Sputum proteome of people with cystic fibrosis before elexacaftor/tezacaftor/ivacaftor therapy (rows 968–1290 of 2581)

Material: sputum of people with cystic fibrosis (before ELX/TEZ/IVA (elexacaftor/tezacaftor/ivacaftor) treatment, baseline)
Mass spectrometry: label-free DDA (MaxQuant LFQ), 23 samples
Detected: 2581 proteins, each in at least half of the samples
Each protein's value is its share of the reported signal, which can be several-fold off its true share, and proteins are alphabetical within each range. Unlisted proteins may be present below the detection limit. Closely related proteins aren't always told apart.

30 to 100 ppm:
ABHD10
ABHD5
ABI1
ACADS
ACAP1
ACOX3
ACTR1A
ADGRG3
ADH5
AGR3
AIFM1
AKR1C2/AKR1C1
ALDH4A1
ALDH6A1
ALDH9A1
ALOX15
AMBP
ANKRD13A
APEX1
APIP
APPL1
ARF5
ARL6IP5
ATAD3A
ATG3
ATG7
ATIC
ATP1B3
ATP5MK
ATP6V1H
ATRN
BABAM2
BCL2L13
BDH1
BNIP2
BRAF
BROX
BTK
C4BPA
C6
CACYBP
CAD
CAMSAP3
CAND1
CAPN2
CAST
CBL
CCDC88B
CCT7
CD9
CFH
CFP
CISD2
CKAP4
CKMT1A
CLEC12A
CLEC4D
CMPK1
CNN2
CNPY3
COMMD9
COMT
COPG1
COPG2
CRIP2
CTBS
CTSH
CTSZ
CYB5R3
CYTH1
DAD1
DBI
DBNL
DCXR
DDB1
DDX1
DEF6
DERL1
DLAT
DLST
DPYSL2
DRG1
DSTN
DTYMK
ECH1
ECM1
EHD4
EIF2AK2
EIF3M
EIF5A/EIF5A2/EIF5AL1
ESD
ETFB
FAM3D
FCER1G
FOLR1
GART
GATD3
GBP6
GCN1
GLO1
GLOD4
GLRX3
GNA11
GNG12
GNG2
GOLGA7
GOLT1B
GPSM3
GPX1
GRB2
GRK2
GSTM1
GTPBP1
HIBCH
HLA-C
HNRNPH2
HNRNPR
HNRNPUL1
HNRNPUL2
HSDL2
HTRA1
ICAM3
IGHV3-15
IGLV3-16
IGLV9-49
ILF2
IST1
ITIH1
IVL
JAK1
KIF5B
KRT8
LAPTM5
LILRB2
LIMS1
LMAN1
LMNB2
LPGAT1
LRCH4
LRRC57
LSM4
MAN2A1
MAP2K2
MAPK1
MAPRE1
MARCKS
MARS1
MATR3
MGLL
MOB3A
MPST
MTAP
MTCH2
MTHFD1
MUC16
MYL1
MYO1E
MYO9B
NAGLU
NDUFA12
NDUFB4
NDUFS2
NDUFS3
NEDD4
NEK9
NIBAN2
NIT2
NQO2
NRAS
NUBP2
NUCB1
NUDT21
NUDT5
NUP160
OGFR
OSBPL2
OXCT1
P2RY13
PAK2
PARP14
PDHA1
PDLIM5
PEBP1
PEPD
PHKB
PI3
PI4KA
PICALM
PIGS
PIK3AP1
PIP4K2A
PKP1
PLCB2
POLR2C
PPP1R7
PPP3CA
PPP3R1
PPP4R1
PRDX4
PRKACB
PRKAR2A
PSMB6
PSMB7
PSMC2
PSMC3
PSMC5
PSMC6
PSMD2
PSMD5
PTGES3
PTGS2
PTK2B
PTPA
PTPN12
PTPRE
PTTG1IP
RAB11FIP1
RAB18
RAB21
RAB8B
RACK1
RALY
RANBP1
RANGAP1
RAP2C
RBP4
RDX
RGS19
RHEB
ROCK1
RPL12
RPL27A
RPL7
RPL7A
RPLP2
RPS13
RPS15A
RPS18
RPS3
RPS6
RPS8
RPS9
RTN4
RUVBL1
SACM1L
SAR1A
SCGB3A2
SEPTIN6
SEPTIN9
SERPINA5
SERPINA7
SERPINB5
SERPIND1
SERPINF1
SF3B1
SF3B3
SH3BGRL
SKAP2
SLC27A2
SLC34A2
SLC44A4
SMAP2
SMR3B
SNRPF
SNX27
SPRR1A
SPTBN1
SQSTM1
SRPRB
SSR4
STAT2
STBD1
STING1
STIP1
STK10
STK17B
STMN1
STT3B
STX3
STX7
STXBP3
SUGT1
SULT1B1
SURF4
SYNGR1
SYTL1
TARDBP
TARS1
TCP1
TES
TGM1
TM6SF1
TMC4
TMCO1
TMED2
TMED9
TMEM43
TMOD3
TNPO1
TNPO3
TOR1A
TPT1
TRAPPC3
TRIM25
TST
TXNDC17
U2AF2
UBE2I
UBE2L3/UBE2L5
UCHL3
UNC45A
UPF1
UQCR10
UQCRC1
UQCRFS1/UQCRFS1P1
VAPB
VKORC1L1
VPS18
VPS26A
VPS37B
WBP2
XPNPEP1
YARS1